## Schizosaccharomyces pombe ain1 Alpha-actinin-like protein 1

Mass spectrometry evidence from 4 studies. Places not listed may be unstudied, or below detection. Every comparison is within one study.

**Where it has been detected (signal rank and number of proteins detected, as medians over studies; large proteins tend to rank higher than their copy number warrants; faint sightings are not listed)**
- cultured cells — rank 1600 of 3000 (2 studies, 1300 to 1900)

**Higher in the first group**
- fission yeast p41-nmt1:slp1 cells grown in EMM; thiamine (3 h, slp1 repression) vs no thiamine (3 h): 1.5× (n=4)
- fission yeast p41-nmt1:slp1 cells grown in EMM; thiamine (4 h, slp1 repression) vs 0 h: 1.7× (n=4)
- fission yeast p41-nmt1:slp1 cells grown in EMM; thiamine (5 h, slp1 repression) vs 0 h: 1.7× (n=4)
- fission yeast p41-nmt1:slp1 cells grown in EMM; thiamine (6 h, slp1 repression) vs 0 h: 2× (n=4)
- Schizosaccharomyces pombe whole-cell lysates; phosphate-free medium for 24 h vs before starvation: 1.3×